== MARVELD2 – MARVEL domain-containing protein 2 in Homo sapiens ==

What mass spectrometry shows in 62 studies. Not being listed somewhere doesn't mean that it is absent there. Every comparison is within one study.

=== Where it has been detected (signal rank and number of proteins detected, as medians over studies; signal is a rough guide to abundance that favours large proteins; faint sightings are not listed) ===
* N/TERT-1 keratinocytes; no. 2600 of 6900 (1 study)
* colon goblet cells; no. 3000 of 6800 (1 study)
* blood; no. 2300 of 3400 (1 study)
* MDA-MB-231 cells; no. 4000 of 8300 (2 studies, 3600 to 4300)
* induced hepatocytes; no. 3400 of 5900 (1 study)
* SW620 cells; no. 4000 of 7900 (1 study)
* 22Rv1 cells; no. 3900 of 7300 (1 study)
* MCF7 cells; no. 4200 of 8000 (7 studies, 3700 to 5400)
* Ishikawa cells; no. 3900 of 6800 (1 study)
* transplanted colon organoids; no. 3900 of 6700 (1 study)
* SW480 cells; no. 4300 of 7900 (1 study)
* NCI-H1568 cells; no. 4100 of 7200 (1 study)
* kidney tubular epithelial cells; no. 4800 of 9200 (1 study)
* HEK293 cells; no. 4900 of 9200 (3 studies, 4200 to 5700)
* pancreas; no. 4200 of 6200 (1 study)
* Huh7 cells; no. 5100 of 9100 (2 studies, 3800 to 6500)
* LNCaP AI cells; no. 4500 of 6700 (1 study)
* colon organoids; no. 4800 of 7500 (1 study)
* A549 cells (Homo sapiens with Influenza A virus); no. 5300 of 8800 (2 studies, 5000 to 5500)
* HaCaT cells; no. 5300 of 9000 (2 studies, 5000 to 5700)
* HCT116 cells; no. 5200 of 8300 (3 studies, 4900 to 6900)
* HT-29 cells; no. 4700 of 6800 (1 study)
* T47D cells; no. 4800 of 6900 (1 study)
* MCF10A cells; no. 5400 of 8300 (2 studies, 4400 to 6300)
* colorectal tumor; no. 6100 of 10000 (1 study)
* LS180 cells; no. 6300 of 11000 (1 study)
* BT-20 cells; no. 5500 of 8100 (1 study)
* Flp-In T-REx 293 cells; no. 5700 of 8300 (1 study)
* LNCaP cells; no. 6100 of 8800 (1 study)
* prostate cancer cells; no. 6400 of 9600 (1 study)
* MDA-MB-468 cells; no. 7200 of 11000 (1 study)
* iPSC-derived cardiomyocytes; no. 7300 of 11000 (1 study)

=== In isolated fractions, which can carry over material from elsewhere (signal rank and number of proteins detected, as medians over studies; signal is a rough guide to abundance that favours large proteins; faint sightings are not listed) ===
* N/TERT keratinocytes, cell surface; no. 820 of 2800 (1 study)

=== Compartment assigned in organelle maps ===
* plasma membrane; Flp-In 293 cells

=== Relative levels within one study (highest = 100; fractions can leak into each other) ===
* prostate cancer cell lines 100, esophagus cancer cell lines 80, endometrium cancer cell lines 77, pancreas cancer cell lines 61, down to haematopoietic and lymphoid cancer cell lines 11
* T47D cells 100, MCF7 cells 93, HCC1419 cells 75, BT-20 cells 74, down to MDA-MB-157 cells 41
* SUM185PE cells 100, MDA-MB-453 cells 48, HCC1937 cells 47, MDA-MB-468 cells 40, down to HCC2157 cells 34

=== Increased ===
* induced hepatocytes differentiated from human iPSCs in culture vs human induced pluripotent stem cells; induced hepatocytes vs iPSCs, both control: 1.8× (n=5)
* human induced pluripotent stem cells differentiated into keratinocytes in culture; passage 0 vs day 17 of differentiation: 1.5× (n=5)
* human Ff-I01 iPSCs differentiated into hepatocyte-like cells in 2D culture; day 7 of differentiation vs day 0 iPSCs: 2.6× (n=3)
* human Ff-I01 iPSCs differentiated into hepatocyte-like cells in 2D culture; day 9 of differentiation vs day 0 iPSCs: 3.1× (n=3)
* human Ff-I01 iPSCs differentiated into hepatocyte-like cells in 2D culture; day 11 of differentiation vs day 0 iPSCs: 4× (n=3)
* human Ff-I01 iPSCs differentiated into hepatocyte-like cells in 2D culture; day 13 of differentiation vs day 0 iPSCs: 5.6× (n=3); this study has 2 more such comparisons
* human MCF7 breast cancer cells; STARD7 shRNA knockdown vs control shRNA: 1.7× (n=3)
* human naive pluripotent stem cells differentiated in 2D culture toward trophectoderm; 2% DMSO vs N2B27 medium without DMSO: 1.6×

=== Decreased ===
* extracellular vesicles isolated from human amniotic fluid; term vs second trimester gestation: 2.4× (n=6)
* human HCC827 lung adenocarcinoma cells; gefitinib-resistant HCC827/GR vs parental HCC827: 4.6× (n=3)
* human HepG2 hepatoma cells; acetaminophen vs DMSO vehicle: 4.1× (n=3)
* human iPSC-derived cardiomyocytes; day 60 vs day 5 of maturation, wild type: quantified only in WT day 5 (n=3)
* human LNCaP prostate cancer cells vs human RWPE-1 benign prostate epithelial cells; LNCaP prostate cancer cells vs benign RWPE-1 cells, both in MEM: 1.6× (n=3)
* human MCF7 breast cancer cells; tamoxifen-resistant (TAMR) cells with 4-hydroxytamoxifen vs parental cells in normal medium: 2.1× (n=3)

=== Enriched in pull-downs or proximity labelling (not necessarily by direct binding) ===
* streptavidin pull-downs from sucrose-gradient fractions of human cells expressing MyrPalm-BirA* vs streptavidin pull-downs from sucrose-gradient fractions of human cells expressing BirA*; MyrPalm-BirA* with biotin vs non-targeted BirA*: quantified only in MyrPalm plus biotin (n=2)
* streptavidin pull-downs from human Flp-In T-REx HEK293 cells expressing BirA* fusion proteins, treated with tetracycline and biotin; EPHB6-BirA*-FLAG pull-down vs YFP-BirA*-FLAG control: quantified only in EPHB6 bait (n=3)
* streptavidin pull-downs of biotinylated proteins from human HEK293 cells; TurboID-CFTR WT pull-down vs non-transfected cells: quantified only in TurboID-CFTR WT (n=4)
* streptavidin pull-downs of miniTurbo proximity labelling in human Flp-In T-REx 293 cells; LYN-miniTurbo pull-down vs GFP-miniTurbo, both DMSO: 24× (n=3)
* streptavidin pull-downs of biotinylated proteins from human Flp-In T-REx 293 cells expressing TurboID fusions; TurboID-TMEM192 vs cytosolic TurboID-NES, both after starvation and replenishment: 11× (n=3)
* streptavidin pull-downs from human HEK293T cells; miniTurbo-CSNK1G1 (30 min biotin) vs miniTurbo-V5 alone (60 min biotin): quantified only in CK1γ1 bait (n=3)
* streptavidin pull-downs from human HEK293 T-REx cells expressing BirA*-FLAG fusions, induced with tetracycline and treated with biotin; EPHA2-BirA*-FLAG BioID vs YFP-BirA*-FLAG control: quantified only in EPHA2 BioID (n=3)

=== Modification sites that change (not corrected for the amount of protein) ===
* S116 phosphorylation (Q8N4S9): human MCF-7 breast cancer cells; FGF4 (1 h) vs untreated: 1.7× lower (n=3)
* S140 phosphorylation (Q8N4S9): human HaCaT cells; 10% serum (10 min) vs untreated: 5× lower (n=4)
* S161 phosphorylation (Q8N4S9): human pluripotent stem cells differentiating into cerebral organoids; 4 days vs 0 min of differentiation: 1.5× lower (n=4)
* S161 phosphorylation (Q8N4S9): human pluripotent stem cells differentiating into cerebral organoids; 8 days vs 0 min of differentiation: 1.6× lower (n=4)
* S387 phosphorylation (Q8N4S9): human DLD-1 cells; 10% serum (10 min) vs untreated: 2.6× lower (n=4)
* S407 phosphorylation (Q8N4S9): human HaCaT cells; 10% serum (10 min) vs untreated: 3.5× higher (n=4)
* S407 phosphorylation (Q8N4S9): human OVCAR5 ovarian cancer cells; cisplatin for 24 h vs untreated, V5 control cells: 5.9× lower (n=4)
* S407 phosphorylation (Q8N4S9): human RPE1 epithelial cells; DYRK1B-SFB overexpression (doxycycline, 36 h) vs DYRK1B control line: 1.8× higher (n=2)